ATP5IF1, ATP synthase F1 subunit epsilon in Canis lupus [A0A5F4DIC7]

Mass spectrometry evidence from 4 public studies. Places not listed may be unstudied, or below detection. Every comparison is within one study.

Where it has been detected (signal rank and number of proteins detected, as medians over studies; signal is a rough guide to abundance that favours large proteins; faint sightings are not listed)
  MDCK cells (Canis lupus familiaris with Influenza A virus)	#160 of 1300 (1 study)
  SI-6 cells (Canis lupus familiaris with Influenza A virus)	#210 of 1300 (1 study)
  endothelial colony-forming cells	#1500 of 7200 (1 study)

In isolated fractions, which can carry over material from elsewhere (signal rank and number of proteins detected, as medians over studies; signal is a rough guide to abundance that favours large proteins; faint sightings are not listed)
  distal colon, mucus	#750 of 3600 (1 study)

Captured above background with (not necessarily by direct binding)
  claudin 15 pull-down vs GFP alone [anti-GFP pull-downs from MDCK-C7 cells expressing tagged human claudins or GFP]: 2.4x (n=4)